## PE 42:3

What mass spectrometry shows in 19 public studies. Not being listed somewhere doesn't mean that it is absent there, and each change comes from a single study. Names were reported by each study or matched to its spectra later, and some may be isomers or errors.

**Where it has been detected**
- sciatic nerve (Mus musculus); 2 studies
- skeletal muscle (Mus musculus); 2 studies
- liver (Mus musculus); 2 studies
- shoot (Arabidopsis thaliana); 1 study
- leaf (Arabidopsis thaliana); 1 study
- root (Arabidopsis thaliana); 1 study
- Huh7 cells (Homo sapiens); 1 study
- Huh-7 Lok cells (Homo sapiens); 1 study
- GSC 8-11 cells (Homo sapiens); 1 study
- prostate (Homo sapiens); 1 study
- 22Rv1 cells (Homo sapiens); 1 study
- hepatocytes (Homo sapiens); 1 study
- frontal cortex (Homo sapiens); 1 study
- small intestine (Mus musculus); 1 study
- retina (Mus musculus); 1 study
- blood plasma (Mus musculus); 1 study
- kidney (Mus musculus); 1 study
- macrophages (Mus musculus); 1 study
- epididymal adipose tissue (Mus musculus); 1 study
- cerebral cortex (Mus musculus); 1 study
- brain (Mus musculus); 1 study
- spinal cord (Mus musculus); 1 study
- blood serum (Mus musculus); 1 study
- distal colon (Rattus norvegicus); 1 study
- colon (Rattus norvegicus); 1 study
- intestinal neoplasm (Rattus norvegicus); 1 study

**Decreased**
- heat stress (38 °C, 1 day) vs control (22 °C) — upper-ground parts of 17-day-old Arabidopsis thaliana Col-0 plants grown on agar plates — 4x (n=3)